# Mtg1 – Mitochondrial GTPase 1 in Rattus norvegicus

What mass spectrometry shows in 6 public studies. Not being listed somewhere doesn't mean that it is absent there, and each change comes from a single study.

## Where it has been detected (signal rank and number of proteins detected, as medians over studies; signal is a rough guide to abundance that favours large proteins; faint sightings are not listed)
• kidney tubules; no. 2500 of 5900 (1 study)
• left ventricle; no. 3500 of 5400 (1 study)
• glomerulus; no. 3800 of 6200 (1 study)
• right ventricle; no. 3500 of 5300 (1 study)
• heart; no. 4000 of 6500 (2 studies, 3600 to 4400)
• INS-1E cells; no. 6100 of 10000 (1 study)

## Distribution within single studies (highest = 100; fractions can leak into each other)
• fractions of INS-1E cells: membranes 100, whole 33, nucleus 25

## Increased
• rat RCS chondrosarcoma cells | Torin1 vs untreated, Tex264 knockout | 1.9x (n=4)

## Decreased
• rat RCS chondrosarcoma cells | Torin1 vs untreated, Fam134a knockout | 1.6x (n=4)

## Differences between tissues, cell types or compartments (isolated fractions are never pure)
• Rattus norvegicus INS-1E cells | membrane fraction vs total lysate | 2.5x higher (n=3)
• Rattus norvegicus | tubules vs glomeruli, after ex vivo perifusion | 2.8x higher (n=3)
• heart tissue of rats | right atrium vs right ventricle | 2.4x lower (n=3)